**Sialate O-acetylesterase domain-containing protein (Amuc_0454), Akkermansia muciniphila [B2UNI0]**

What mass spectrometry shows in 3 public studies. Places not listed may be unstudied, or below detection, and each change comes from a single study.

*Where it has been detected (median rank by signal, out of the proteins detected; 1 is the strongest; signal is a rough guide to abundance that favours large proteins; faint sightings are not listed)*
cultured cells  #730 of 1500 (1 study)
feces (Mus musculus with Bacteroides caecimuris with Akkermansia muciniphila)  #2500 of 3900 (1 study)

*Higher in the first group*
added Akkermansia muciniphila vs Bacteroides caecimuris alone, in control mice [feces of gnotobiotic mice colonized with Bacteroides caecimuris]: quantified only in wild type, +Akkermansia (n=6)
added Akkermansia muciniphila vs Bacteroides caecimuris alone, in Hsp60-deleted mice [feces of gnotobiotic mice colonized with Bacteroides caecimuris]: quantified only in Hsp60 deletion, +Akkermansia (n=6)

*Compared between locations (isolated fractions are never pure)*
extracellular vesicles vs EV-free supernatant [secreted fractions of Akkermansia muciniphila culture medium]: 3.6× higher (n=3)